Title: Lytic transglycosylase catalytic (ZMO0719), Zymomonas mobilis

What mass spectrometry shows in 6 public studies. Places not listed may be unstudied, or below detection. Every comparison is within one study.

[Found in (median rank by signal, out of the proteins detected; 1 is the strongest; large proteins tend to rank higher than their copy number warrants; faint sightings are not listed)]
cultured cells — #710 of 1500 (6 studies, 450 to 790)

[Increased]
cellobiose-adapted growth vs glucose growth, in cell pellets of Zymomonas mobilis ZM4 expressing Caulobacter crescentus glycosyl hydrolase GH3: 1.8-fold (n=3)
sucrose-adapted growth vs glucose growth, in cell pellets of Zymomonas mobilis ZM4 expressing Caulobacter crescentus glycosyl hydrolase GH3: 1.7-fold (n=3)

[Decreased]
cellobiose-adapted growth vs glucose growth, in extracellular fraction (culture supernatant) of Zymomonas mobilis ZM4 expressing Caulobacter crescentus glycosyl hydrolase GH3: 1.9-fold (n=3)
0.15 M isobutanol vs untreated minimal medium, in Zymomonas mobilis ZM4 cultures grown anaerobically: 4.2-fold (n=4)